Title: Yip1d1 Protein YIPF, Drosophila melanogaster

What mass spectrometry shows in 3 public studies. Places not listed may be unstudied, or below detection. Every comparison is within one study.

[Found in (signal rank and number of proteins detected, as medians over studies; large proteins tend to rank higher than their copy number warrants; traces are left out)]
- testis	no. 3900 of 5700 (1 study)

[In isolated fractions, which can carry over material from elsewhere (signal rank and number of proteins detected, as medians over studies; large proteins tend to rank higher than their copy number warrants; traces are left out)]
- L2-4 cells, membranes	no. 1000 of 3900 (1 study)

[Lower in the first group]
- dissected guts of adult male Drosophila melanogaster | P. entomophila infection (16 h) vs uninfected | 1.9x (n=5)
- dissected guts of adult female Drosophila melanogaster | P. entomophila infection (16 h) vs uninfected | 2.2x (n=5)